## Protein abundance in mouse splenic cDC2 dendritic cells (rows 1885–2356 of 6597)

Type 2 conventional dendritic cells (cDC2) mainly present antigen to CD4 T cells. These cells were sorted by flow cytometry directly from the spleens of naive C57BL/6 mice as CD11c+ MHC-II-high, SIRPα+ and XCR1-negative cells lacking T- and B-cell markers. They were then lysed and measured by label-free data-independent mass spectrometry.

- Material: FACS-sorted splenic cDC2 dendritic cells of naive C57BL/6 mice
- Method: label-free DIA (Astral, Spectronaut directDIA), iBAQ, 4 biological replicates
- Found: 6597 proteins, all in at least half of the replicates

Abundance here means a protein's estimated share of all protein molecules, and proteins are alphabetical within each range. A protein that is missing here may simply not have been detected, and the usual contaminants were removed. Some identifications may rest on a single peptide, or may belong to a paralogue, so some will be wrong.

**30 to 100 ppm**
Gene name	Protein name
Aarsd1	Alanyl-tRNA editing protein Aarsd1
Abcd1	ATP-binding cassette sub-family D member 1
Abcf2	ATP-binding cassette sub-family F member 2
Acap1	Arf-GAP with coiled-coil, ANK repeat and PH domain-containing protein 1
Acox3	Peroxisomal acyl-coenzyme A oxidase 3
Acsl1	Long-chain-fatty-acid--CoA ligase 1
Actr1b	Beta-centractin
Ado	2-aminoethanethiol dioxygenase
Ago1	Protein argonaute-1
Ago2	Protein argonaute-2
Agpat3	1-acyl-sn-glycerol-3-phosphate acyltransferase gamma
Agps	Alkyldihydroxyacetonephosphate synthase, peroxisomal
Aim2	Interferon-inducible protein AIM2
Akap8	A-kinase anchor protein 8
Akt1	RAC-alpha serine/threonine-protein kinase
Aldh1a2	Retinal dehydrogenase 2
Aldh4a1	Delta-1-pyrroline-5-carboxylate dehydrogenase, mitochondrial
Alg2	Alpha-1,3/1,6-mannosyltransferase ALG2
Alg5	Dolichyl-phosphate beta-glucosyltransferase
Alox12	Polyunsaturated fatty acid lipoxygenase ALOX12
Alox15	Polyunsaturated fatty acid lipoxygenase ALOX15
Amdhd2	N-acetylglucosamine-6-phosphate deacetylase
Ankfy1	Rabankyrin-5
Ap3d1	AP-3 complex subunit delta-1
Apobr	Apolipoprotein B receptor
Aqr	RNA helicase aquarius
Arg1	Arginase-1
Arhgap27	Rho GTPase-activating protein 27
Arid1a	AT-rich interactive domain-containing protein 1A
Arih1	E3 ubiquitin-protein ligase ARIH1
Arl6ip4	ADP-ribosylation factor-like protein 6-interacting protein 4
Asf1a	Histone chaperone ASF1A
Ash2l	Set1/Ash2 histone methyltransferase complex subunit ASH2
Atad3a	ATPase family AAA domain-containing protein 3A
Atp13a1	Endoplasmic reticulum transmembrane helix translocase
Atp6v0c	V-type proton ATPase 16 kDa proteolipid subunit c
Babam1	BRISC and BRCA1-A complex member 1
Bag5	BAG family molecular chaperone regulator 5
Bank1	B-cell scaffold protein with ankyrin repeats
Basp1	Brain acid soluble protein 1
Baz1a	Bromodomain adjacent to zinc finger domain protein 1A
Bcas2	Pre-mRNA-splicing factor SPF27
Bccip	BRCA2 and CDKN1A-interacting protein
Bcl10	B-cell lymphoma/leukemia 10
Bcl7c	B-cell CLL/lymphoma 7 protein family member C
Bnip1	Vesicle transport protein SEC20
Bop1	Ribosome biogenesis protein BOP1
Bpgm	Bisphosphoglycerate mutase
Brcc3	Lys-63-specific deubiquitinase BRCC36
Brd2	Bromodomain-containing protein 2
Brd4	Bromodomain-containing protein 4
Brox	BRO1 domain-containing protein BROX
Card11	Caspase recruitment domain-containing protein 11
Casp7	Caspase-7
Cavin1	Caveolae-associated protein 1
Cbl	E3 ubiquitin-protein ligase CBL
Cbr4	3-oxoacyl-[acyl-carrier-protein] reductase
Cc2d1b	Coiled-coil and C2 domain-containing protein 1B
Ccdc134	Coiled-coil domain-containing protein 134
Ccdc25	Coiled-coil domain-containing protein 25
Ccdc88b	Coiled-coil domain-containing protein 88B
Ccdc9	Coiled-coil domain-containing protein 9
Cd177	CD177 antigen
Cd22	B-cell receptor CD22
Cd38	ADP-ribosyl cyclase/cyclic ADP-ribose hydrolase 1
Cd82	CD82 antigen
Cdc40	Pre-mRNA-processing factor 17
Cdk1	Cyclin-dependent kinase 1
Cdk4	Cyclin-dependent kinase 4
Cdk5	Cyclin-dependent kinase 5
Cdk5rap3	CDK5 regulatory subunit-associated protein 3
Cdk9	Cyclin-dependent kinase 9
Cdkn2aip	CDKN2A-interacting protein
Cenpa	Histone H3-like centromeric protein A
Cenpv	Centromere protein V
Cfap20	Cilia- and flagella-associated protein 20
Chd3	B1DNA helicase
Chdh	Choline dehydrogenase, mitochondrial
Cherp	Calcium homeostasis endoplasmic reticulum protein
Chlsn	Cholesin
Chp1	Calcineurin B homologous protein 1
Clasp2	CLIP-associating protein 2
Clns1a	Methylosome subunit pICln
Clta	Clathrin light chain A
Cltb	Clathrin light chain B
Cnih4	Protein cornichon homolog 4
Cnn3	Calponin-3
Cnot3	CCR4-NOT transcription complex subunit 3
Cpq	Carboxypeptidase Q
Cpsf1	Cleavage and polyadenylation specificity factor subunit 1
Cryz	Quinone oxidoreductase
Csde1	Cold shock domain-containing protein E1
Cstf2	Cleavage stimulation factor subunit 2
Ctps1	CTP synthase 1
Ctsc	Dipeptidyl peptidase 1
Cul1	Cullin-1
Cul3	Cullin-3
Cul5	Cullin-5
Cwf19l1	CWF19-like protein 1
Cyb5a	Cytochrome b5
Dbi	Acyl-CoA-binding protein
Dcaf7	DDB1- and CUL4-associated factor 7
Dctn4	Dynactin subunit 4
Dcun1d1	DCN1-like protein 1
Dcxr	L-xylulose reductase
Ddx18	ATP-dependent RNA helicase DDX18
Ddx47	Probable ATP-dependent RNA helicase DDX47
Dennd4b	DENN domain-containing protein 4B
Derl1	Derlin-1
Des	Desmin
Dimt1	Dimethyladenosine transferase
Dis3	Exosome complex exonuclease RRP44
Dmap1	DNA methyltransferase 1-associated protein 1
Dnajb6	DnaJ homolog subfamily B member 6
Dnajc13	G3DnaJ heat shock protein family (Hsp40) member C13
Dnttip2	Deoxynucleotidyltransferase terminal-interacting protein 2
Dock11	Dedicator of cytokinesis protein 11
Dtx3l	E3 ubiquitin-protein ligase DTX3L
Dus3l	tRNA-dihydrouridine(47) synthase [NAD(P)(+)]-like
Dynll1	Dynein light chain 1, cytoplasmic
Ech1	Delta(3,5)-Delta(2,4)-dienoyl-CoA isomerase, mitochondrial
Ehd2	EH domain-containing protein 2
Eif1ad	Probable RNA-binding protein EIF1AD
Eloa	Elongin-A
Emc1	ER membrane protein complex subunit 1
Emc2	ER membrane protein complex subunit 2
Emg1	Ribosomal RNA small subunit methyltransferase NEP1
Eps15l1	Epidermal growth factor receptor substrate 15-like 1
Erlin1	Erlin-1
Ermp1	Endoplasmic reticulum metallopeptidase 1
Ero1a	ERO1-like protein alpha
Esyt2	Extended synaptotagmin-2
Exoc3	Exocyst complex component 3
Exoc4	Exocyst complex component 4
Exosc10	Exosome complex component 10
Exosc9	Exosome complex component RRP45
Fam3c	Protein FAM3C
Fbxo22	F-box only protein 22
Fgd3	FYVE, RhoGEF and PH domain-containing protein 3
Fhl3	Four and a half LIM domains protein 3
Fhod1	FH1/FH2 domain-containing protein 1
Fkbp15	FK506-binding protein 15
Fkbp8	Peptidyl-prolyl cis-trans isomerase FKBP8
Fli1	Friend leukemia integration 1 transcription factor
Flot1	Flotillin-1
Flot2	Flotillin-2
Fmnl2	Formin-like protein 2
Fmr1	Fragile X messenger ribonucleoprotein 1
Fn3krp	Ketosamine-3-kinase
Ftsj3	pre-rRNA 2'-O-ribose RNA methyltransferase FTSJ3
Fundc2	FUN14 domain-containing protein 2
Galk2	N-acetylgalactosamine kinase
Galnt1	Polypeptide N-acetylgalactosaminyltransferase 1
Galt	Galactose-1-phosphate uridylyltransferase
Gatad2a	Transcriptional repressor p66 alpha
Gatad2b	Transcriptional repressor p66-beta
Gbp6	Guanylate-binding protein 6
Gcdh	Glutaryl-CoA dehydrogenase, mitochondrial
Gclm	Glutamate--cysteine ligase regulatory subunit
Gcn1	Stalled ribosome sensor GCN1
Gimap9	GTPase IMAP family member 9
Gmip	GEM-interacting protein
Gmppa	Mannose-1-phosphate guanylyltransferase regulatory subunit alpha
Gnai3	Guanine nucleotide-binding protein G(i) subunit alpha-3
Gnl3	Guanine nucleotide-binding protein-like 3
Gnpnat1	Glucosamine 6-phosphate N-acetyltransferase
Gpd1	Glycerol-3-phosphate dehydrogenase [NAD(+)], cytoplasmic
Grap	GRB2-related adapter protein
Grk3	G protein-coupled receptor kinase 3
Grk6	G protein-coupled receptor kinase 6
Gtf2f1	General transcription factor IIF subunit 1
Guk1	Guanylate kinase
Gvin1	Interferon-induced very large GTPase 1
H2-Q7	H-2 class I histocompatibility antigen, Q7 alpha chain
Hagh	Hydroxyacylglutathione hydrolase, mitochondrial
Hat1	Histone acetyltransferase type B catalytic subunit
Hccs	Holocytochrome c-type synthase
Hdac2	Histone deacetylase 2
Hdhd5	Haloacid dehalogenase-like hydrolase domain-containing 5
Hexim1	Protein HEXIM1
Hmg20a	High mobility group protein 20A
Hsdl2	Hydroxysteroid dehydrogenase-like protein 2
Hspbp1	Hsp70-binding protein 1
Htatip2	Protein HTATIP2
Iars2	Isoleucine--tRNA ligase, mitochondrial
Idi1	Isopentenyl-diphosphate Delta-isomerase 1
Ikbkb	Inhibitor of nuclear factor kappa-B kinase subunit beta
Ikzf3	Zinc finger protein Aiolos
Inpp5b	Type II inositol 1,4,5-trisphosphate 5-phosphatase
Ipo9	Importin-9
Irf2	Interferon regulatory factor 2
Irf3	Interferon regulatory factor 3
Irf8	Interferon regulatory factor 8
Irgm2	Immunity-related GTPase family M protein 2
Isg20l2	Interferon-stimulated 20 kDa exonuclease-like 2
Isoc2a	Isochorismatase domain-containing protein 2A
Isy1	Pre-mRNA-splicing factor ISY1 homolog
Itga2b	Integrin alpha-IIb
Itsn2	Intersectin-2
Iws1	Protein IWS1 homolog
Kdm1a	Lysine-specific histone demethylase 1A
Kpna1	Importin subunit alpha-5
Kras	GTPase KRas
Krr1	KRR1 small subunit processome component homolog
Krt19	Keratin, type I cytoskeletal 19
Krt8	Keratin, type II cytoskeletal 8
Larp1	La-related protein 1
Lgals3	Galectin-3
Lgals3bp	Galectin-3-binding protein
Lig1	DNA ligase 1
Lin7c	Protein lin-7 homolog C
Lipe	Hormone-sensitive lipase
Llph	Protein LLP homolog
Lman1	Protein ERGIC-53
Lpcat2	Lysophosphatidylcholine acyltransferase 2
Lrpap1	Alpha-2-macroglobulin receptor-associated protein
Lrrc40	Leucine-rich repeat-containing protein 40
Lsm12	Protein LSM12
Lsm8	U6 snRNA-associated Sm-like protein LSm8
Lss	Lanosterol synthase
Lxn	Latexin
Lyar	Cell growth-regulating nucleolar protein
Lztfl1	Leucine zipper transcription factor-like protein 1
Malt1	Mucosa-associated lymphoid tissue lymphoma translocation protein 1 homolog
Man1a1	Mannosyl-oligosaccharide 1,2-alpha-mannosidase IA
Man2a1	Alpha-mannosidase 2
Map1s	Microtubule-associated protein 1S
Map2k4	Dual specificity mitogen-activated protein kinase kinase 4
Map7d1	MAP7 domain-containing protein 1
Mapk9	Mitogen-activated protein kinase 9
Mapkapk2	MAP kinase-activated protein kinase 2
Mbd2	Methyl-CpG-binding domain protein 2
Mbd3	Methyl-CpG-binding domain protein 3
Mboat7	Membrane-bound acylglycerophosphatidylinositol O-acyltransferase MBOAT7
Mecr	Enoyl-[acyl-carrier-protein] reductase, mitochondrial
Memo1	Protein MEMO1
Metap1	Methionine aminopeptidase 1
Mgst1	Microsomal glutathione S-transferase 1
Mki67	Proliferation marker protein Ki-67
Mob2	MOB kinase activator 2
Morc3	MORC family CW-type zinc finger protein 3
Mpc1	Mitochondrial pyruvate carrier 1
Mphosph6	M-phase phosphoprotein 6
Mpp1	55 kDa erythrocyte membrane protein
Mrc1	Macrophage mannose receptor 1
Mrgbp	MRG/MORF4L-binding protein
Mrpl11	Large ribosomal subunit protein uL11m
Mrpl37	Large ribosomal subunit protein mL37
Mrpl39	Large ribosomal subunit protein mL39
Mrpl57	Large ribosomal subunit protein mL63
Mrps17	Small ribosomal subunit protein uS17m
Mrrf	Ribosome-recycling factor, mitochondrial
Msh6	DNA mismatch repair protein Msh6
Mta3	Metastasis-associated protein MTA3
Mthfd2	Bifunctional methylenetetrahydrofolate dehydrogenase/cyclohydrolase, mitochondrial
Naa10	N-alpha-acetyltransferase 10
Nat10	RNA cytidine acetyltransferase
Nat2	Arylamine N-acetyltransferase 2
Ncbp2	Nuclear cap-binding protein subunit 2
Ncbp3	Nuclear cap-binding protein subunit 3
Nck1	SH2/SH3 adapter protein Nck1
Ncln	BOS complex subunit NCLN
Ndufa5	NADH dehydrogenase [ubiquinone] 1 alpha subcomplex subunit 5
Ndufaf2	NADH dehydrogenase [ubiquinone] 1 alpha subcomplex assembly factor 2
Nelfa	Negative elongation factor A
Nelfb	Negative elongation factor B
Nelfcd	Negative elongation factor D
Nfatc2ip	NFATC2-interacting protein
Nhlrc2	NHL repeat-containing protein 2
Nop9	Nucleolar protein 9
Nosip	Nitric oxide synthase-interacting protein
Npc2	NPC intracellular cholesterol transporter 2
Nsdhl	Sterol-4-alpha-carboxylate 3-dehydrogenase, decarboxylating
Nt5c3b	7-methylguanosine phosphate-specific 5'-nucleotidase
Nudt14	Uridine diphosphate glucose pyrophosphatase NUDT14
Nudt2	Bis(5'-nucleosyl)-tetraphosphatase [asymmetrical]
Nudt4	Diphosphoinositol polyphosphate phosphohydrolase 2
Nup107	Nuclear pore complex protein Nup107
Nup133	Nuclear pore complex protein Nup133
Nup155	Nuclear pore complex protein Nup155
Nup37	Nucleoporin Nup37
Nup98	Nuclear pore complex protein Nup98-Nup96
Ogfr	Opioid growth factor receptor
Ogt	UDP-N-acetylglucosamine--peptide N-acetylglucosaminyltransferase 110 kDa subunit
Opa1	Dynamin-like GTPase OPA1, mitochondrial
Osbp	Oxysterol-binding protein 1
Otulin	Ubiquitin thioesterase otulin
P01638	Ig kappa chain V-V region L6
P01878	Ig alpha chain C region
Padi2	Protein-arginine deiminase type-2
Paf1	RNA polymerase II-associated factor 1 homolog
Pak1ip1	p21-activated protein kinase-interacting protein 1
Pals2	Protein PALS2
Paox	Peroxisomal N(1)-acetyl-spermine/spermidine oxidase
Parn	Poly(A)-specific ribonuclease PARN
Pax5	Paired box protein Pax-5
Pcif1	mRNA (2'-O-methyladenosine-N(6)-)-methyltransferase
Pcyox1	Prenylcysteine oxidase 1
Pde6d	Retinal rod rhodopsin-sensitive cGMP 3',5'-cyclic phosphodiesterase subunit delta
Pdhx	Pyruvate dehydrogenase protein X component, mitochondrial
Pdk1	[Pyruvate dehydrogenase (acetyl-transferring)] kinase isozyme 1, mitochondrial
Pdk3	[Pyruvate dehydrogenase (acetyl-transferring)] kinase isozyme 3, mitochondrial
Pdlim1	PDZ and LIM domain protein 1
Pes1	Pescadillo homolog
Pglyrp1	Peptidoglycan recognition protein 1
Pgm3	Phosphoacetylglucosamine mutase
Pigs	GPI-anchor transamidase component PIGS
Pip4k2c	Phosphatidylinositol 5-phosphate 4-kinase type-2 gamma
Pithd1	PITH domain-containing protein 1
Plekha2	Pleckstrin homology domain-containing family A member 2
Plp2	Proteolipid protein 2
Polb	DNA polymerase beta
Pon2	Serum paraoxonase/arylesterase 2
Pon3	Serum paraoxonase/lactonase 3
Ppat	Amidophosphoribosyltransferase
Ppif	Peptidyl-prolyl cis-trans isomerase F, mitochondrial
Ppig	Peptidyl-prolyl cis-trans isomerase G
Ppm1a	Protein phosphatase 1A
Ppp1r21	Protein phosphatase 1 regulatory subunit 21
Ppp1r9b	Neurabin-2
Ppp2r5a	Serine/threonine-protein phosphatase 2A 56 kDa regulatory subunit alpha isoform
Ppp4r3a	Serine/threonine-protein phosphatase 4 regulatory subunit 3A
Ppp5c	Serine/threonine-protein phosphatase 5
Ppwd1	Peptidylprolyl isomerase domain and WD repeat-containing protein 1
Prex1	Phosphatidylinositol 3,4,5-trisphosphate-dependent Rac exchanger 1 protein
Prkaa1	5'-AMP-activated protein kinase catalytic subunit alpha-1
Prkar2a	cAMP-dependent protein kinase type II-alpha regulatory subunit
Prkd2	Serine/threonine-protein kinase D2
Prmt5	Protein arginine N-methyltransferase 5
Prp4k	Serine/threonine-protein kinase PRP4 homolog
Psme3ip1	PSME3-interacting protein
Psmg1	Proteasome assembly chaperone 1
Pstpip1	Proline-serine-threonine phosphatase-interacting protein 1
Ptp4a2	Protein tyrosine phosphatase type IVA 2
Ptpn2	Tyrosine-protein phosphatase non-receptor type 2
Pts	6-pyruvoyl tetrahydrobiopterin synthase
Q8K039	Uncharacterized protein KIAA1143 homolog
Qrich1	Transcriptional regulator QRICH1
Rab27a	Ras-related protein Rab-27A
Ranbp2	E3 SUMO-protein ligase RanBP2
Rap2b	Ras-related protein Rap-2b
Rasa4	Ras GTPase-activating protein 4
Rasgrp2	RAS guanyl-releasing protein 2
Rbbp5	Retinoblastoma-binding protein 5
Rbm27	RNA-binding protein 27
Rbm4	RNA-binding protein 4
Rcor1	REST corepressor 1
Rexo4	RNA exonuclease 4
Rfc4	Replication factor C subunit 4
Rgs18	Regulator of G-protein signaling 18
Rhof	Rho-related GTP-binding protein RhoF
Ric8a	Chaperone Ric-8A
Rida	2-iminobutanoate/2-iminopropanoate deaminase
Ripk3	Receptor-interacting serine/threonine-protein kinase 3
Rnaseh2a	Ribonuclease H2 subunit A
Rnf20	E3 ubiquitin-protein ligase BRE1A
Rnf213	E3 ubiquitin-protein ligase RNF213
Rngtt	mRNA-capping enzyme
Rpf2	Ribosome production factor 2 homolog
Rps21	Small ribosomal subunit protein eS21
Rps6ka4	Ribosomal protein S6 kinase alpha-4
Rras2	Ras-related protein R-Ras2
Rrp9	U3 small nucleolar RNA-interacting protein 2
Rtf1	RNA polymerase-associated protein RTF1 homolog
Rtf2	Replication termination factor 2
Rtn3	Reticulon-3
Rtn4	Reticulon-4
Runx2	Runt-related transcription factor 2
Rwdd1	RWD domain-containing protein 1
Sap30	Histone deacetylase complex subunit SAP30
Sap30bp	SAP30-binding protein
Scamp2	Secretory carrier-associated membrane protein 2
Scamp3	Secretory carrier-associated membrane protein 3
Scarb2	Lysosome membrane protein 2
Scp2	Sterol carrier protein 2
Sec23ip	SEC23-interacting protein
Sec24b	Q80Sec24 related gene family, member B (S. cerevisiae)
Sephs2	Selenide, water dikinase 2
Sepsecs	O-phosphoseryl-tRNA(Sec) selenium transferase
Shmt1	Serine hydroxymethyltransferase, cytosolic
Shtn1	Shootin-1
Siglec1	Sialoadhesin
Sirt7	NAD-dependent protein deacetylase sirtuin-7
Slc25a10	Mitochondrial dicarboxylate carrier
Slc2a3	Solute carrier family 2, facilitated glucose transporter member 3
Slk	STE20-like serine/threonine-protein kinase
Sltm	SAFB-like transcription modulator
Slx9	Ribosome biogenesis protein SLX9 homolog
Smap	Small acidic protein
Smap1	Stromal membrane-associated protein 1
Smc4	Structural maintenance of chromosomes protein 4
Soat1	Sterol O-acyltransferase 1
Spryd4	SPRY domain-containing protein 4
Sqor	Sulfide:quinone oxidoreductase, mitochondrial
Srp19	Signal recognition particle 19 kDa protein
Srp9	Signal recognition particle 9 kDa protein
Stag2	Cohesin subunit SA-2
Stat2	Signal transducer and activator of transcription 2
Stat5a	Signal transducer and activator of transcription 5A
Stim1	Stromal interaction molecule 1
Stk38	Serine/threonine-protein kinase 38
Stt3b	Dolichyl-diphosphooligosaccharide--protein glycosyltransferase subunit STT3B
Stx12	Syntaxin-12
Stx8	Syntaxin-8
Supt6h	Transcription elongation factor SPT6
Syap1	Synapse-associated protein 1
Sympk	Symplekin
Tamm41	Phosphatidate cytidylyltransferase, mitochondrial
Taok3	Serine/threonine-protein kinase TAO3
Tbc1d13	TBC1 domain family member 13
Tbx20	T-box transcription factor TBX20
Tf	Serotransferrin
Tfrc	Transferrin receptor protein 1
Thap11	THAP domain-containing protein 11
Thoc1	THO complex subunit 1
Thoc2	THO complex subunit 2
Thoc3	THO complex subunit 3
Thop1	Thimet oligopeptidase
Tial1	Nucleolysin TIAR
Tifa	TRAF-interacting protein with FHA domain-containing protein A
Tlr9	Toll-like receptor 9
Tmed4	Transmembrane emp24 domain-containing protein 4
Tnpo3	Transportin-3
Tom1	Target of Myb1 membrane trafficking protein
Top2a	DNA topoisomerase 2-alpha
Tp53rkb	EKC/KEOPS complex subunit Tp53rkb
Tppp3	Tubulin polymerization-promoting protein family member 3
Tprg1l	Tumor protein p63-regulated gene 1-like protein
Tra2a	Transformer-2 protein homolog alpha
Tradd	Tumor necrosis factor receptor type 1-associated DEATH domain protein
Tram1	Translocating chain-associated membrane protein 1
Trappc4	Trafficking protein particle complex subunit 4
Trim21	E3 ubiquitin-protein ligase TRIM21
Trmt2a	tRNA (uracil-5-)-methyltransferase homolog A
Trp53i11	Tumor protein p53-inducible protein 11
Tsg101	Tumor susceptibility gene 101 protein
Tsr1	Pre-rRNA-processing protein TSR1 homolog
Tubg1	Tubulin gamma-1 chain
Txndc9	Thioredoxin domain-containing protein 9
Uba5	Ubiquitin-like modifier-activating enzyme 5
Ubap2l	Ubiquitin-associated protein 2-like
Ube2d3	Ubiquitin-conjugating enzyme E2 D3
Ube2e3	Ubiquitin-conjugating enzyme E2 E3
Ubfd1	Ubiquitin domain-containing protein UBFD1
Ufl1	E3 UFM1-protein ligase 1
Ugt1a7	UDP-glucuronosyltransferase 1A7
Unc119b	Protein unc-119 homolog B
Usf1	Upstream stimulatory factor 1
Usp4	Ubiquitin carboxyl-terminal hydrolase 4
Usp9x	Ubiquitin carboxyl-terminal hydrolase 9X
Utp11	Probable U3 small nucleolar RNA-associated protein 11
Utp3	Something about silencing protein 10
Vamp7	Vesicle-associated membrane protein 7
Vcam1	Vascular cell adhesion protein 1
Vps16	Vacuolar protein sorting-associated protein 16 homolog
Vps28	Vacuolar protein sorting-associated protein 28 homolog
Vps33a	Vacuolar protein sorting-associated protein 33A
Vps33b	Vacuolar protein sorting-associated protein 33B
Vps72	Vacuolar protein sorting-associated protein 72 homolog
Vrk3	Serine/threonine-protein kinase VRK3
Washc1	WASH complex subunit 1
Wbp2	WW domain-binding protein 2
Wdr12	Ribosome biogenesis protein WDR12
Wdr37	WD repeat-containing protein 37
Wdr77	Methylosome protein WDR77
Wtap	Pre-mRNA-splicing regulator WTAP
Xpo7	Exportin-7
Xrcc6	X-ray repair cross-complementing protein 6
Ythdc1	YTH domain-containing protein 1
Zfr	Zinc finger RNA-binding protein
Zg16	Zymogen granule membrane protein 16
Zmat2	Zinc finger matrin-type protein 2